## Bche Cholinesterase in Mus musculus

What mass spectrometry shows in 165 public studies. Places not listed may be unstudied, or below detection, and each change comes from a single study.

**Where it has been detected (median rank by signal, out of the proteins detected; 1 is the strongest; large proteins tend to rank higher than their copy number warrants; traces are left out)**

- hepatoma cells: rank 640 of 8600 (1 study)
- blood serum: rank 200 of 680 (4 studies, 110 to 250)
- blood plasma: rank 190 of 490 (15 studies, middle half 170 to 240)
- ascites: rank 360 of 1500 (2 studies, 280 to 440)
- efferent mesenteric lymph: rank 210 of 350 (1 study)
- spinal cord neural stem cells: rank 1000 of 5400 (1 study)
- synovial fluid: rank 800 of 2000 (1 study)
- spinal cord stem cell cultures: rank 1600 of 7700 (1 study)
- hepatocytes: rank 1500 of 7100 (2 studies, 1400 to 1600)
- jejunum: rank 1200 of 4500 (4 studies, 500 to 1900)
- intestine: rank 1700 of 6000 (4 studies, 250 to 4700)
- small intestine: rank 1700 of 6000 (2 studies, 910 to 2400)
- small intestine epithelium: rank 1400 of 4200 (2 studies, 1300 to 1500)
- intestinal organoids: rank 1500 of 4400 (2 studies, 1200 to 1700)
- stomach: rank 2000 of 7700 (3 studies, 1700 to 2900)
- gonadal adipose tissue: rank 1900 of 6400 (1 study)
- liver: rank 1800 of 5100 (75 studies, middle half 1500 to 2200)
- subcutaneous adipose tissue: rank 2000 of 6200 (2 studies, 1900 to 2100)
- gonadal white adipocytes: rank 2400 of 7600 (1 study)
- ileum: rank 2200 of 6100 (1 study)
- cerebrospinal fluid: rank 1200 of 1900 (3 studies, 1100 to 1400)
- visceral adipose tissue: rank 2200 of 6300 (2 studies, 2200 to 2300)
- subcutaneous white adipose tissue: rank 2200 of 6100 (3 studies, 1800 to 2600)
- Hepa 1-6 cells: rank 2300 of 6100 (2 studies, 1300 to 3300)
- epididymal white adipose tissue: rank 2300 of 6200 (3 studies, 1700 to 3100)
- cardiomyocytes: rank 2500 of 5800 (2 studies, 2400 to 2500)
- mammary xenograft tumor (Homo sapiens with Mus musculus): rank 3000 of 8100 (1 study)
- reprogrammed hepatocytes: rank 2100 of 3800 (1 study)
- saliva: rank 1900 of 2700 (1 study)
- proximal colon: rank 2800 of 5900 (1 study)
- brown adipose tissue: rank 2900 of 6000 (4 studies, 2700 to 3800)
- adipose tissue: rank 3100 of 6500 (1 study)
- diaphragm: rank 3100 of 6100 (1 study)
- cardiac outflow tract: rank 3200 of 6200 (1 study)
- neural stem cells: rank 2600 of 4000 (1 study)
- hippocampus: rank 3600 of 6800 (1 study)
- colon epithelial cells: rank 3700 of 6200 (2 studies, 2900 to 4400)
- heart left ventricle: rank 3500 of 5100 (1 study)
- skeletal muscle: rank 3900 of 6500 (3 studies, 3000 to 5700)
- heart: rank 3800 of 6000 (5 studies, 2400 to 4000)
- lung: rank 3800 of 5700 (3 studies, 1800 to 4700)
- dorsal root ganglion: rank 4500 of 7900 (3 studies, 3300 to 4600)
- large intestine: rank 4300 of 7300 (1 study)
- distal colon: rank 3900 of 6000 (1 study)
- sciatic nerve: rank 4400 of 7000 (3 studies, 4100 to 4400)
- cortex: rank 4300 of 6700 (1 study)
- forebrain: rank 4700 of 7600 (1 study)
- brain: rank 5300 of 9400 (3 studies, 4700 to 6500)
- spleen: rank 5200 of 8800 (2 studies, 4600 to 5800)
- intestinal epithelial cells: rank 5000 of 7300 (1 study)
- somites: rank 5200 of 7500 (1 study)
- kidney: rank 6200 of 11000 (1 study)
- CD8+ T cells: rank 5300 of 7700 (1 study)
- thalamus: rank 5800 of 8800 (1 study)
- colon: rank 5900 of 8800 (3 studies, 3100 to 6200)

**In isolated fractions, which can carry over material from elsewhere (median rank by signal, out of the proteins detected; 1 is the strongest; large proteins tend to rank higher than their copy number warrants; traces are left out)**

- reprogrammed hepatocytes, culture medium: rank 210 of 1700 (1 study)
- blood serum, glycoprotein enrichment: rank 140 of 600 (1 study)
- primary hepatocytes, culture medium: rank 450 of 2900 (1 study)
- liver, mitochondria: rank 420 of 2200 (1 study)
- intestinal organoids, mitochondria: rank 520 of 2700 (1 study)
- liver, cytoplasm: rank 1400 of 6600 (1 study)

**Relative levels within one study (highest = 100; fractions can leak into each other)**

- liver 100, brain 34, kidney 20
- small intestine 100, gonadal adipose tissue 59, subcutaneous white adipose tissue 46, stomach 30, down to brain 7

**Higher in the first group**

- high-fat diet vs chow diet, both without exercise [blood plasma of male C57BL/6J mice]: 1.7x (n=11)
- Emc3 knockout vs floxed control [brown adipose tissue of mice]: 2.3x (n=3)
- 120 h vs 0 h [mouse embryonic stem cell-derived gastruloids]: quantified only in 120 h (n=3)
- differentiated enterocyte-like state (Wnt inhibition with IWP-2) vs crypt-like state (Wnt stimulation with CHIR99021) [mini-gut organoids grown from mouse Lgr5+ intestinal stem cells in Matrigel]: 74x (n=3)
- differentiated (Wnt inhibition, IWP-2) vs crypt-like (Wnt stimulation, CHIR99021) [mini-gut organoids grown in Matrigel from mouse Lgr5+ intestinal stem cells]: 74x (n=3)
- hepatocyte-specific HyD-LIR-Venus expression (Alb-Cre) vs HyD-LIR flox/flox control without Cre [livers of 5-week-old HyD-LIR flox/flox mice]: 3.5x
- CDAHFD vs regular chow [liver of mice]: 1.5x (n=6)
- old (19-21 months) vs young adult (3-4 months) [liver of mice]: 1.5x (n=5)
- long-acting glucagon analogue vs vehicle, chow diet [liver of mice]: 1.8x (n=4)
- high-fat diet vs normal chow diet [liver of mice]: 2x (n=8)
- 24 h 2D culture of primary hepatocytes vs whole liver [primary hepatocytes isolated from liver of adult male C57BL/6NTac mice and 2D-cultured vs liver of adult male C57BL/6NTac mice]: 2.4x (n=8)

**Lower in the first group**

- obese vs lean mice, SEC-isolated AdEVs [adipocyte-derived extracellular vesicles from epididymal white adipose tissue of male C57BL/6J mice, isolated by size-exclusion chromatography]: 3.1x (n=4)
- endurance exercise vs no exercise, both on a high-fat diet [blood plasma of male C57BL/6J mice]: 1.5x (n=11)
- 5 days after Trypanosoma brucei brucei infection vs before infection, in control Black mice [blood plasma of C57BL/6 (Black) mice]: 2.9x (n=4)
- 5 days after Trypanosoma brucei brucei infection vs before infection, in haptoglobin-knockout mice [blood plasma of haptoglobin-knockout mice]: 1.6x (n=4)
- 12 days after Trypanosoma brucei brucei infection vs before infection, in control Black mice [blood plasma of C57BL/6 (Black) mice]: 2.7x (n=3)
- germline Ucp1 knockout vs wild type [brown adipose tissue of adult mice]: 1.3x (n=8)
- Hpb infection (day 14) vs naive, in mast cell ST2 cKO mice [duodenum of adult MCPT5Cre x ST2f/f mast cell ST2 conditional knockout mice]: 1.7x (n=4)
- medium from Atg7 knockout adipocytes vs medium from wild type adipocytes, both on high-fat diet [medium conditioned for 24 h by gonadal white adipose tissue adipocytes from high-fat-diet-fed mice]: 2.6x (n=4)
- 6-AN/Cys@ZIF-8 (24 h) vs untreated [mouse Hepa1-6 hepatoma cells]: 2.5x (n=4)
- DEN-induced tumor vs nontumor tissue of DEN-treated mice [mitochondria isolated from liver of adult C3H/HeJ mice]: 2.5x (n=9)
- HPRT1 DsiRNA lipid nanoparticles vs no lipid nanoparticles, LDLR knockout [liver of mice]: 2.5x (n=3)
- hepatocyte Tsc1 knockout with RagA GTP vs wild type [livers of adult female mice after 24 h fasting]: 1.4x (n=4)
- liver-specific Lonp1 knockout vs wild type [liver of mice]: 1.9x (n=3)
- treadmill exercise training vs sedentary, both on a high-fat diet [liver of mice]: 1.5x (n=8)
- treated vs untreated [proximal colon of mice]: 2.1x (n=8)
- high-fat diet vs control diet [visceral white adipose tissue of adult male C57BL/6 mice]: 1.9x (n=6)

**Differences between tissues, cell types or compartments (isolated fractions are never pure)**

- cranial vs spinal motor neurons, both untreated at 0 h [Mus musculus]: 3x higher (n=2)
- kidney vs brain [Mus musculus]: 1.7x lower (n=2)
- kidney vs liver, ZT7 [Mus musculus nuclear extract]: quantified only in Liver ZT7 (n=3)
- kidney vs liver, ZT10 [Mus musculus nuclear extract]: quantified only in Liver ZT10 (n=3)
- Lgr5-high cells vs Lgr5-low cells [Mus musculus]: 1.7x lower (n=12)
- liver vs brain [Mus musculus]: 2.9x higher (n=2)